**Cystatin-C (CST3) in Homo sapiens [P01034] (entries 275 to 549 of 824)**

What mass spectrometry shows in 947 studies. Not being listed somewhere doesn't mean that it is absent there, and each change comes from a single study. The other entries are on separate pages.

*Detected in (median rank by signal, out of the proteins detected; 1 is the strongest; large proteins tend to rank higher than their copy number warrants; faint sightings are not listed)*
  HPAC cells; rank 2400 of 4300 (2 studies, 1600 to 3200)
  MV4-11 cells; rank 3000 of 6700 (5 studies, 490 to 3600)
  liver spheroids; rank 2800 of 5900 (1 study)
  interventricular septum; rank 2700 of 5400 (1 study)
  hepatocyte spheroids; rank 2200 of 3700 (1 study)
  valve interstitial cells; rank 3200 of 7600 (1 study)
  MM6 cells; rank 2800 of 5900 (1 study)
  VCaP cells; rank 2900 of 6300 (2 studies, 1200 to 4700)
  A431 cells; rank 3300 of 7900 (3 studies, 2800 to 4000)
  prostate cancer cells; rank 3200 of 7100 (3 studies, 500 to 3500)
  RPTEC/TERT1 cells; rank 2400 of 4000 (1 study)
  OCI-AML3 cells; rank 2700 of 5100 (2 studies, 2300 to 3100)
  SW1463 cells; rank 3500 of 8600 (1 study)
  HCT-15 cells; rank 2900 of 5900 (2 studies, 2200 to 3700)
  SK-MEL-147 cells; rank 3500 of 8000 (1 study)
  gastric cancer cell lines; rank 3400 of 7500 (1 study)
  ABC-1 cells; rank 2200 of 3300 (1 study)
  hepatic progenitor cells; rank 2300 of 3400 (1 study)
  tonsil; rank 2800 of 5000 (1 study)
  hepatocyte-like cells; rank 2200 of 3300 (1 study)
  luminal progenitor cells; rank 3000 of 5800 (1 study)
  OV81.2 cells; rank 3300 of 7200 (1 study)
  MOLM-13 cells; rank 3400 of 7600 (2 studies, 3200 to 3700)
  HaCaT cells; rank 3600 of 8400 (3 studies, 2900 to 4300)
  22Rv1 cells; rank 3100 of 6000 (5 studies, 1600 to 3700)
  SKM-1 cells; rank 3100 of 6000 (1 study)
  SKOV3-IP1 cells; rank 3200 of 6300 (1 study)
  proximal tubular epithelial cells; rank 3200 of 6400 (1 study)
  Caco-2 cells; rank 3000 of 5700 (4 studies, 1800 to 4700)
  HBEC3-KT cells; rank 2800 of 4600 (1 study)
  tumor pericytes; rank 3000 of 5600 (1 study)
  bone marrow mesenchymal stem cells; rank 3400 of 7100 (1 study)
  HaCaT cells (Homo sapiens with Human alphaherpesvirus 1); rank 3100 of 5800 (1 study)
  SW620 cells; rank 3300 of 6500 (3 studies, 2200 to 5000)
  osteoblasts; rank 3400 of 7100 (1 study)
  CaOV3 cells; rank 2900 of 5000 (1 study)
  LPS141 cells; rank 3300 of 6600 (1 study)
  N/TERT keratinocytes; rank 2800 of 4700 (1 study)
  HT-29 cells; rank 3600 of 7500 (5 studies, 1500 to 4300)
  BT-549 cells; rank 3400 of 7000 (1 study)
  Huh7 cells (Homo sapiens with SARS coronavirus); rank 3300 of 6500 (1 study)
  pancreatic duct-like organoids; rank 3000 of 5200 (2 studies, 2300 to 3600)
  Capan-2 cells; rank 2500 of 3700 (2 studies, 1600 to 3400)
  HFF-1 cells; rank 3400 of 6500 (2 studies, 2800 to 3900)
  MUTZ-3 cells; rank 2700 of 4200 (1 study)
  cancer-associated fibroblasts; rank 3300 of 6400 (1 study)
  SK-OV-3 cells; rank 2900 of 4800 (3 studies, 2100 to 3100)
  iPSC-derived astrocytes; rank 3500 of 6900 (3 studies, 2300 to 4000)
  vertebra; rank 3200 of 5700 (1 study)
  THP-1 macrophages; rank 3200 of 5500 (5 studies, 1200 to 3500)
  nasal epithelium ALI culture (Homo sapiens with Severe acute respiratory syndrome coronavirus 2); rank 2800 of 4300 (1 study)
  A375 cells; rank 3500 of 6800 (5 studies, 2800 to 4600)
  embryoid bodies; rank 4000 of 8900 (1 study)
  NCI-H1975 cells; rank 3800 of 7900 (1 study)
  OCI-AML2 cells; rank 3300 of 6100 (1 study)
  synovial fibroblasts; rank 3300 of 6000 (1 study)
  peripheral blood leukemia cells; rank 3200 of 5600 (3 studies, 3100 to 3900)
  Flp-In T-REx 293 cells; rank 3900 of 8300 (1 study)
  intermediate monocytes; rank 2800 of 4100 (1 study)
  HFFF-TERT fibroblasts (Homo sapiens with human cytomegalovirus); rank 3700 of 7300 (1 study)
  A549-ACE2 cells (Homo sapiens with Severe acute respiratory syndrome coronavirus 2); rank 3300 of 5700 (1 study)
  HT-1080 cells; rank 3900 of 8200 (3 studies, 2400 to 5100)
  A549 cells; rank 3800 of 7300 (13 studies, middle half 3100 to 4400)
  dermal fibroblasts; rank 3400 of 6100 (4 studies, 1900 to 4300)
  lung microvascular endothelial cells; rank 3000 of 4600 (1 study)
  peripheral blood leukocytes; rank 2800 of 4100 (1 study)
  Mono-Mac-6 cells; rank 3400 of 6000 (1 study)
  bronchial epithelial cells; rank 3300 of 5500 (1 study)
  testis; rank 3400 of 5700 (1 study)
  gingival fibroblasts (Homo sapiens with Human alphaherpesvirus 1); rank 3200 of 5200 (1 study)
  RKO cells; rank 3800 of 7300 (2 studies, 3500 to 4100)
  tumor; rank 3500 of 6200 (1 study)
  AML blasts; rank 3400 of 5800 (2 studies, 3100 to 3700)
  bone marrow mesenchymal stromal cells; rank 3100 of 4800 (2 studies, 2600 to 3600)
  HFFF2 cells; rank 3700 of 6700 (1 study)
  dermal lymphatic endothelial cells; rank 3100 of 4600 (1 study)
  T-REx-293 cells; rank 3800 of 7100 (2 studies, 3300 to 4300)
  LNCaP cells; rank 3900 of 7700 (2 studies, 3800 to 4100)
  placenta barrier model; rank 3800 of 7000 (1 study)
  Caco-2 cells (Homo sapiens with Severe acute respiratory syndrome coronavirus 2); rank 3300 of 5200 (3 studies, 2800 to 4800)
  cancer cell lines; rank 3700 of 6600 (1 study)
  kidney tubular epithelial cells; rank 4400 of 9200 (1 study)
  A549-ACE2 cells (Homo sapiens with Severe acute respiratory syndrome-related coronavirus); rank 3400 of 5700 (1 study)
  neutrophils; rank 3200 of 5000 (1 study)
  SK-MEL-28 cells; rank 3800 of 7000 (2 studies, 2100 to 5500)
  GAMG cells; rank 3800 of 7000 (2 studies, 3800 to 3900)
  NB1 cells; rank 4200 of 8300 (2 studies, 3800 to 4600)
  HFF-1 cells (Homo sapiens with Human betaherpesvirus 5); rank 3300 of 5100 (1 study)
  umbilical vein endothelial cells; rank 3500 of 5900 (3 studies, 3400 to 4100)
  SH-SY5Y cells; rank 4200 of 8400 (5 studies, 3500 to 5800)
  peripheral blood AML blasts; rank 3500 of 5500 (1 study)
  T47D cells; rank 3700 of 6400 (2 studies, 3300 to 4100)
  Huh7 cells; rank 4200 of 8200 (5 studies, 1600 to 5600)
  ARPE-19 cells; rank 3800 of 6600 (2 studies, 3200 to 4400)
  bronchial epithelial cells (Homo sapiens with Severe acute respiratory syndrome-related coronavirus); rank 3500 of 5400 (1 study)
  K562 cells; rank 4000 of 7300 (4 studies, 3800 to 4400)
  MCF10A cells; rank 4000 of 7200 (5 studies, 2100 to 4100)
  LM2 cells; rank 4000 of 7400 (1 study)
  CD4+CCR6+ T cells; rank 3300 of 5000 (1 study)
  bronchial epithelial cells (Homo sapiens with Severe acute respiratory syndrome coronavirus 2); rank 3500 of 5400 (1 study)
  Panc 10.05 cells; rank 3500 of 5500 (1 study)
  HEK293 cells; rank 4100 of 7300 (17 studies, middle half 3600 to 4600)
  brain organoids (Homo sapiens with Oropouche virus); rank 3400 of 5200 (1 study)
  leukemic stem/progenitor cells; rank 4200 of 7800 (1 study)
  KYSE-270 cells; rank 4400 of 8300 (1 study)
  foreskin fibroblasts; rank 4100 of 7200 (1 study)
  KURAMOCHI cells; rank 3400 of 5100 (1 study)
  A549-ACE2 cells; rank 3600 of 5700 (1 study)
  liver sinusoidal endothelial cells; rank 4000 of 6800 (1 study)
  LS180 cells; rank 5000 of 11000 (1 study)
  SU.86.86 cells; rank 4300 of 7900 (1 study)
  LGG275 astrocytoma cells; rank 3600 of 5300 (1 study)
  osteosarcoma cells; rank 4100 of 7100 (1 study)
  giant cell tumor of bone cells; rank 4100 of 7000 (1 study)
  A-498 cells; rank 4200 of 7400 (1 study)
  HCT116 cells; rank 4200 of 7400 (9 studies, middle half 4000 to 4900)
  DKFZ-BT66 cells; rank 3700 of 5700 (1 study)
  SIG-M5 cells; rank 3800 of 5800 (1 study)
  HEK293T cells; rank 4200 of 7200 (7 studies, 3300 to 5600)
  NCI-H292 cells; rank 3800 of 6000 (1 study)
  SW1990 cells; rank 4200 of 7000 (1 study)
  SK-MEL-2 cells; rank 4000 of 6600 (1 study)
  HFFF2 cells (Homo sapiens with Human betaherpesvirus 5); rank 4100 of 6800 (1 study)
  LNCaP AI cells; rank 4100 of 6700 (1 study)
  OPM-2 cells; rank 4500 of 8100 (1 study)
  EBC-1 cells; rank 4300 of 7100 (1 study)
  PANC-1 cells; rank 4600 of 8200 (2 studies, 4400 to 4800)
  HAP1 cells; rank 4400 of 7600 (5 studies, 3600 to 5600)
  NCI-H2030 cells; rank 4600 of 7900 (1 study)
  cerebral organoids; rank 4200 of 6800 (5 studies, 1900 to 4500)
  BE(2)-C cells; rank 4400 of 7400 (1 study)
  DKFZ-BT40 cells; rank 3900 of 5600 (1 study)
  PSN1 cells; rank 4900 of 8900 (1 study)
  ME-1 cells; rank 3900 of 5800 (1 study)
  COR-L24 cells; rank 4800 of 8500 (1 study)
  medulloblastoma; rank 4500 of 7700 (2 studies, 4400 to 4700)
  SUM159PT cells; rank 3900 of 5500 (1 study)
  medulloblastoma tumor; rank 4700 of 8300 (1 study)
  iPSC-derived endothelial cells; rank 4300 of 6700 (1 study)
  U2OS cells; rank 4800 of 8100 (4 studies, 4000 to 5800)
  enteroids; rank 4200 of 6300 (1 study)
  BJ-5ta cells; rank 4300 of 6400 (1 study)
  MRC-5 cells; rank 4100 of 5900 (1 study)
  NCI-H1568 cells; rank 4500 of 7200 (1 study)
  lentoid bodies; rank 5000 of 8700 (1 study)
  HFFF-TERT fibroblasts (Homo sapiens with Human betaherpesvirus 5); rank 4700 of 7800 (1 study)
  SK-N-BE(2) cells; rank 4700 of 7600 (1 study)
  induced pluripotent stem cells; rank 4800 of 7900 (2 studies, 4700 to 4900)
  U1 cells (Homo sapiens with Human immunodeficiency virus 1); rank 4300 of 6400 (1 study)
  cultured breast cell line; rank 4500 of 6900 (1 study)
  SNU-423 cells; rank 4500 of 6600 (1 study)
  mobilized peripheral blood CD34+ cells; rank 5100 of 8300 (1 study)
  BLM cells; rank 5000 of 7700 (1 study)
  TEX cells; rank 4700 of 6800 (1 study)
  Calu-3 cells; rank 4900 of 7400 (1 study)
  A549 cells (Homo sapiens with Influenza A virus); rank 5300 of 8800 (2 studies, 5000 to 5700)
  MIA PaCa-2 cells; rank 5100 of 7800 (2 studies, 4800 to 5400)
  WM239A cells; rank 5000 of 7200 (1 study)
  1321N1 cells; rank 6200 of 11000 (1 study)
  embryonic stem cells; rank 5800 of 8900 (1 study)
  iPSC-derived cardiomyocytes; rank 6700 of 11000 (1 study)
  lymphoma cell lines; rank 6300 of 9100 (1 study)

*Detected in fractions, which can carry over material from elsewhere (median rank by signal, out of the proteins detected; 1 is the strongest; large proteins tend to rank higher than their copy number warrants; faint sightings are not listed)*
  colorectal cancer organoids, culture medium; rank 1 of 3700 (1 study)
  LS1034 cells, culture medium; rank 4 of 5700 (1 study)
  SW480 cells, culture medium; rank 6 of 3700 (2 studies, 1 to 11)
  HepaRG cells, culture medium; rank 3 of 260 (1 study)
  breast cancer cell lines, culture medium; rank 9 of 1500 (1 study)
  HepG2 cells, culture medium; rank 8 of 1100 (1 study)
  cerebrospinal fluid, bead-enriched fraction; rank 8 of 880 (1 study)
  iPSC-derived astrocytes, culture medium; rank 18 of 3100 (1 study)
  cerebrospinal fluid, depleted of abundant proteins; rank 10 of 730 (4 studies, 6 to 14)
  Capan-2 cells, culture medium; rank 9 of 560 (1 study)
  HEK293T cells, culture medium; rank 17 of 1600 (1 study)
  aqueous humor, depleted of abundant proteins; rank 11 of 530 (1 study)
  HEK293 cells, culture medium; rank 26 of 2500 (1 study)
  LoVo cells, culture medium; rank 30 of 2100 (1 study)
  HBEC34-KT cells, culture medium; rank 28 of 1400 (1 study)
  HCC4018 cells, culture medium; rank 29 of 1500 (1 study)
  cerebrospinal fluid, extracellular vesicles; rank 34 of 1300 (1 study)
  HT-29 cells, culture medium; rank 46 of 2200 (1 study)
  adipocytes, culture medium; rank 42 of 1600 (1 study)
  hBMSC-TERT cells, culture medium; rank 15 of 180 (1 study)
  adipose-derived mesenchymal stromal cells, culture medium; rank 67 of 3500 (2 studies, 57 to 77)
  AGS cells, extracellular vesicles (Homo sapiens with Helicobacter pylori); rank 45 of 1600 (1 study)
  Caco-2 cells, culture medium; rank 52 of 2100 (2 studies, 36 to 69)
  stem cells from human exfoliated deciduous teeth, culture medium; rank 56 of 2100 (1 study)
  AGS cells, extracellular vesicles; rank 46 of 1400 (1 study)
  pancreatic ductal adenocarcinoma cells, secretome; rank 69 of 3100 (1 study)
  NB-19 cells, culture medium; rank 35 of 750 (1 study)
  MCF-7 cells, culture medium; rank 31 of 580 (1 study)
  N/TERT keratinocytes, culture medium; rank 35 of 740 (1 study)
  HCT116 cells, culture medium; rank 64 of 2400 (2 studies, 63 to 66)
  dental pulp stem cells, culture medium; rank 66 of 2300 (1 study)
  Kelly cells, culture medium; rank 37 of 690 (1 study)
  HaCaT cells, culture medium; rank 49 of 1100 (3 studies, 23 to 130)
  BxPC-3 cells, culture medium; rank 77 of 2600 (1 study)
  AsPC-1 cells, culture medium; rank 59 of 1300 (1 study)
  COLO 205 cells, culture medium; rank 78 of 2200 (1 study)
  mesenchymal stromal cells, extracellular vesicles; rank 80 of 2200 (1 study)
  WI-26 fibroblasts, culture medium; rank 81 of 2000 (1 study)
  myotubes, culture medium; rank 91 of 2500 (1 study)
  ASC52telo cells, extracellular vesicles; rank 110 of 3700 (1 study)
  bone marrow mesenchymal stromal cells, culture medium; rank 64 of 1100 (2 studies, 45 to 83)
  keratinocytes, culture medium; rank 75 of 1400 (2 studies, 54 to 96)
  A431 cells, culture medium; rank 71 of 1100 (1 study)
  induced pluripotent stem cells, culture medium; rank 85 of 1600 (1 study)
  tumoroids, culture medium; rank 60 of 760 (1 study)
  dermal fibroblasts, culture medium; rank 84 of 1500 (2 studies, 78 to 91)
  MIA PaCa-2 cells, culture medium; rank 120 of 2500 (3 studies, 91 to 120)
  HS-5 cells, culture medium; rank 110 of 1900 (1 study)
  musculoskeletal amyloidoma, Congo red-positive regions; rank 39 of 260 (1 study)
  amniotic fluid, depleted of abundant proteins (Homo sapiens with Human cytomegalovirus); rank 77 of 960 (1 study)
  THP-1 macrophages, culture medium; rank 90 of 1200 (1 study)
  neuroblastoma tumoroids, culture medium; rank 91 of 1200 (1 study)
  pancreatic cells, culture medium; rank 50 of 370 (1 study)
  cardiac fibroblasts, culture medium; rank 34 of 160 (1 study)
  amniotic mesenchymal stem cells, culture medium; rank 86 of 970 (1 study)
  spinal microtissues, culture medium; rank 80 of 830 (1 study)
  A549 cells, culture medium; rank 150 of 2900 (2 studies, 9 to 300)
  fibroblasts, culture medium; rank 66 of 510 (2 studies, 25 to 110)
  HCC4006 cells, culture medium; rank 86 of 850 (1 study)
  articular cartilage explants, culture medium; rank 63 of 460 (1 study)
  breast milk, milk serum; rank 43 of 200 (1 study)
  nasal epithelial cells, mucus; rank 190 of 4000 (1 study)
  bronchial epithelial cells, mucus; rank 190 of 4000 (1 study)
  H1975 cells, culture medium; rank 95 of 920 (2 studies, 53 to 140)
  NCI-H2081 cells, culture medium; rank 120 of 1400 (1 study)
  HNSCC cell lines, culture medium; rank 170 of 3000 (1 study)
  bronchoalveolar lavage fluid, depleted of abundant proteins; rank 87 of 720 (1 study)
  urine, extracellular vesicles; rank 140 of 1700 (7 studies, 32 to 400)
  MDA-MB-231 cells, culture medium; rank 160 of 2300 (4 studies, 17 to 300)
  vitreous humor, depleted of abundant proteins; rank 48 of 210 (1 study)
  glioblastoma cells, culture medium; rank 160 of 2300 (2 studies, 70 to 250)
  mesenchymal stem cells, culture medium; rank 100 of 950 (1 study)
  THP-1 cells, culture medium; rank 150 of 2000 (1 study)
  adipose-derived mesenchymal stem cells, culture medium; rank 58 of 270 (1 study)
  H3255 cells, culture medium; rank 100 of 840 (1 study)
  pancreatic cancer cells, culture medium; rank 130 of 1300 (1 study)
  salivary pellicle, 3-min pellicle; rank 78 of 470 (1 study)
  SUIT-2 cells, culture medium; rank 160 of 1900 (1 study)
  adipose-derived stem cells, culture medium; rank 96 of 700 (1 study)
  U937 cells, culture medium; rank 170 of 2100 (1 study)
  1411H cells, culture medium; rank 120 of 990 (1 study)
  synovial fluid, depleted of abundant proteins; rank 71 of 350 (1 study)
  pancreatic stellate cells, culture medium; rank 180 of 2100 (1 study)
  brain microvascular endothelial cells, culture medium; rank 160 of 1700 (1 study)
  LN-308 cells, culture medium; rank 140 of 1100 (1 study)
  salivary pellicle, pellicle; rank 67 of 260 (1 study)
  blood plasma, bead-enriched proteins; rank 67 of 240 (1 study)
  MDA-MB-231 cells, membranes; rank 290 of 4300 (1 study)
  Caco-2 cells, extracellular vesicles; rank 180 of 1700 (1 study)
  H1650 cells, culture medium; rank 120 of 730 (1 study)
  endometrial stromal cells, culture medium; rank 120 of 620 (1 study)
  HT-29 cells, extracellular vesicles; rank 230 of 2300 (1 study)
  bone marrow mesenchymal stem cells, culture medium; rank 140 of 760 (2 studies, 56 to 220)
  pancreatic cancer stem cells, culture medium; rank 190 of 1400 (1 study)
  blood plasma, depleted of abundant proteins; rank 150 of 840 (17 studies, middle half 110 to 190)
  hTERT-RPE1 cells, culture medium; rank 120 of 540 (1 study)
  primary hepatocytes, culture medium; rank 160 of 870 (1 study)
  ascites, depleted of abundant proteins; rank 110 of 420 (1 study)
  HUVEC, culture medium; rank 300 of 3100 (1 study)
  osteochondral explant culture medium, culture medium; rank 120 of 450 (1 study)
  LoVo cells, extracellular vesicles; rank 240 of 2000 (1 study)
  HPDE cells, culture medium; rank 250 of 2000 (1 study)
  blood serum, depleted of abundant proteins; rank 150 of 680 (8 studies, middle half 110 to 170)
  PANC-1 cells, culture medium; rank 230 of 1600 (3 studies, 150 to 270)
  cancer-associated myofibroblasts, culture medium; rank 190 of 1000 (1 study)
  lens, urea-insoluble fraction; rank 120 of 400 (1 study)
  pancreatic cancer cell lines, culture medium; rank 340 of 2900 (2 studies, 66 to 610)
  amniotic epithelial cells, culture medium; rank 190 of 890 (1 study)
  SW1573 cells, culture medium; rank 200 of 970 (1 study)
  RKO cells, culture medium; rank 310 of 2200 (1 study)
  T-47D cells, extracellular vesicles; rank 170 of 690 (1 study)
  bronchial epithelial cells, apical secretome; rank 150 of 500 (1 study)
  HCC4011 cells, culture medium; rank 200 of 850 (1 study)